# Protein TFG (tfg) in Danio rerio

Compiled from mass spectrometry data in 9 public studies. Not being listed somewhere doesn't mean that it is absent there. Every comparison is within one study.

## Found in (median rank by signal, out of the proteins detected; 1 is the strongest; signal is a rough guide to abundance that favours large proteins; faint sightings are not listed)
  liver: no. 900 of 5200 (1 study)
  PAC2 cells: no. 1500 of 6400 (1 study)
  endothelial cells: no. 1000 of 2000 (1 study)
  ventricle: no. 1700 of 5000 (1 study)
  eye: no. 1300 of 2700 (1 study)
  atrium: no. 2000 of 5300 (1 study)
  embryo: no. 1600 of 2700 (2 studies, 800 to 2500)
  larval trunk: no. 2500 of 5700 (1 study)
  sperm: no. 3300 of 4700 (1 study)